**B3/B4 tRNA-binding domain-containing protein (CELE_Y54E10A.6) in Caenorhabditis elegans**

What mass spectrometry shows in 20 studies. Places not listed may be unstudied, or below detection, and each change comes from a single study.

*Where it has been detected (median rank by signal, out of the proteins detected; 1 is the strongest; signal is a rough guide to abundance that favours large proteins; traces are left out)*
whole animal; rank 1400 of 5000 (3 studies, 900 to 1800)
whole organism; rank 1700 of 4100 (6 studies, 1400 to 2800)
whole body; rank 2000 of 5100 (5 studies, 1100 to 2600)
gonad; rank 1400 of 2500 (1 study)
young adult; rank 2100 of 5200 (2 studies, 1800 to 2400)
larva; rank 1700 of 3300 (1 study)

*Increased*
insoluble fraction of lysate from non-synchronized hsp-17 deletion Caenorhabditis elegans heated at 37 °C; added Sip1 vs no added chaperone: 6.2-fold (n=4)
whole adult Caenorhabditis elegans worms fed E. coli HT115; ncl-1 RNAi vs control RNAi at adult day 2: 1.6-fold (n=5)
whole adult Caenorhabditis elegans worms fed E. coli HT115; ncl-1 RNAi vs control RNAi at adult day 6: 1.6-fold (n=5)
whole adult Caenorhabditis elegans worms fed E. coli HT115; ncl-1 RNAi vs control RNAi at adult day 12: 1.7-fold (n=5)

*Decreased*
whole L1 larvae of Caenorhabditis elegans (wild type N2); UV-B (60 mJ/cm2, 6 h) vs mock treatment: 1.7-fold (n=5)
whole L1 larvae of Caenorhabditis elegans lin-52(n771) mutants; UV-B (60 mJ/cm2, 6 h) vs mock treatment: 1.6-fold (n=5)
whole adult C. elegans worms; day 5 vs day 1 of adulthood, wild type: 1.9-fold (n=4)
whole adult C. elegans worms; daf-2(e1370) vs wild type, both at day 15 of adulthood: 1.8-fold (n=4)

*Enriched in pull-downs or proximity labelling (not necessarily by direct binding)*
oligo(dT) pull-downs from young adult wild-type Caenorhabditis elegans worms; UV-crosslinked vs non-crosslinked oligo(dT) capture, wild type: quantified only in WT crosslinked (n=2)
oligo(dT) pull-downs from young adult vhl-1(ok161) mutant Caenorhabditis elegans worms; UV-crosslinked vs non-crosslinked oligo(dT) capture, vhl-1(ok161) mutant: quantified only in vhl-1 crosslinked (n=2)

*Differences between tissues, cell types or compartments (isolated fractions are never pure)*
Caenorhabditis elegans; gonad vs intestine, single-worm tissue: 2.3-fold higher (n=6)
Caenorhabditis elegans; gonad vs intestine, tissue pooled from five worms: 4.1-fold higher (n=4)